**Homo sapiens Uncharacterized protein C11orf52 (C11orf52) [Q96A22]**

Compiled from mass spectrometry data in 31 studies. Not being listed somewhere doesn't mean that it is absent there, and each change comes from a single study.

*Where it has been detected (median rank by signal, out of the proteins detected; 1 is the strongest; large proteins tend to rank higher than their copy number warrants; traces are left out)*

• chorionic villus: #410 of 680 (1 study)
• T47D cells: #2300 of 5900 (3 studies, 1800 to 4200)
• placental villi: #2200 of 3200 (1 study)
• jejunal enterocytes: #3200 of 6200 (1 study)
• kidney cortex: #3400 of 6200 (1 study)
• pancreas: #3500 of 6200 (1 study)
• kidney: #3000 of 4500 (1 study)
• nasal epithelium ALI culture: #3000 of 4300 (1 study)
• MDA-MB-468 cells: #5400 of 11000 (1 study)
• exocrine pancreas: #4500 of 6700 (1 study)
• kidney tubulointerstitium: #4600 of 6800 (1 study)
• prostate cancer cells: #6100 of 9600 (1 study)

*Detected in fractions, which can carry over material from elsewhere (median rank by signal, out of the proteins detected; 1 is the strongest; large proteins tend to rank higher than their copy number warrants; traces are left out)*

• urine, extracellular vesicles: #190 of 1300 (4 studies, 120 to 310)

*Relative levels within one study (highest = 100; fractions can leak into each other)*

• stomach cancer cell lines 100, breast cancer cell lines 89, upper aerodigestive tract cancer cell lines 73, esophagus cancer cell lines 48, down to lung cancer cell lines 33
• SK-BR-3 cells 100, MCF7 cells 46, HCC70 cells 43, LCC2 cells 39, down to BT-549 cells 5
• T47D cells 100, HCC1419 cells 40, MCF7 cells 32, HCC1143 cells 30, down to CAL-51 cells 12

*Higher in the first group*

• human A431 epidermoid carcinoma cells; gefitinib (24 h) vs untreated, both with control siRNA: 1.4× (n=3)
• human A431 epidermoid carcinoma cells; gefitinib (48 h) vs untreated, both with control siRNA: 1.5× (n=3)
• extracellular vesicles isolated from human amniotic fluid; term vs second trimester gestation: 4.9× (n=6)
• human jejunal enteroids derived from adult stem cells; basal-out suspension culture vs Matrigel culture, both in differentiation medium for 6 days: quantified only in Basal-out enteroids (n=4)
• human jejunal enteroids derived from adult stem cells; apical-out suspension culture vs Matrigel culture, both in differentiation medium for 6 days: quantified only in Apical-out enteroids (n=4)
• human MCF7 breast cancer cells; long-term estrogen-deprived (LTED) vs parental, both serum-starved and unstimulated: 3.6× (n=3)
• human MCF7 breast cancer cells; long-term estrogen-deprived (LTED) cells in their own estrogen-free medium vs parental cells in normal medium: 2.1× (n=3)
• human MCF7 breast cancer cells; long-term estrogen deprivation vs parental regular medium: 2.1× (n=3)
• human naive pluripotent stem cells differentiated in 2D culture toward trophectoderm; 2% DMSO vs N2B27 medium without DMSO: 2.5×

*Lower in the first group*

• human 22Rv1 prostate cancer cells vs human RWPE-1 benign prostate epithelial cells; 22Rv1 prostate cancer cells vs benign RWPE-1 cells, both in MEM: 1.6× (n=3)
• human Calu-3 lung adenocarcinoma cells; ancestral SARS-CoV-2 (7 days) vs UV-inactivated ancestral virus: 1.4× (n=3)
• human Calu-3 lung adenocarcinoma cells; ancestral SARS-CoV-2 (7 days) vs not infected: 1.4× (n=3)
• human Calu-3 lung adenocarcinoma cells; alpha variant SARS-CoV-2 (7 days) vs not infected: 1.6× (n=3)
• human LNCaP prostate cancer cells vs human RWPE-1 benign prostate epithelial cells; LNCaP prostate cancer cells vs benign RWPE-1 cells, both in MEM: 1.5× (n=3)
• early-stage non-small cell lung cancer tumours; squamous cell carcinoma vs adenocarcinoma: 1.5× (n=32)

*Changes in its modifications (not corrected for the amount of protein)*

• T105 phosphorylation (Q96A22): human HaCaT cells; 10% serum (10 min) vs untreated: 2.1× higher (n=4)
• T30 phosphorylation (Q96A22): human BT-474 cells; 10% serum (10 min) vs untreated: 4× lower (n=4)
• T30 phosphorylation (Q96A22): human HaCaT cells; 10% serum (10 min) vs untreated: 7.1× lower (n=4)
• Y103 phosphorylation (Q96A22): human HepG2 cells; 10% serum (10 min) vs untreated: 1.6× higher (n=4)
• Y103 phosphorylation (Q96A22): human SW620 colorectal carcinoma cells; regorafenib, selumetinib, vemurafenib and GDC-0994 combination vs vehicle: 1.6× lower (n=2)
• Y103 phosphotyrosine (Q96A22): orthotopic xenograft tumours of human HPAF-II pancreatic cancer cells in NSG mice; ETC-159 (56 h) vs vehicle: 1.8× higher (n=5)
• Y78 phosphorylation (Q96A22): human BT-474 cells; 10% serum (10 min) vs untreated: 2.4× lower (n=4)
• Y78 phosphotyrosine (Q96A22): orthotopic xenograft tumours of human HPAF-II pancreatic cancer cells in NSG mice; ETC-159 (56 h) vs vehicle: 5.4× higher (n=5)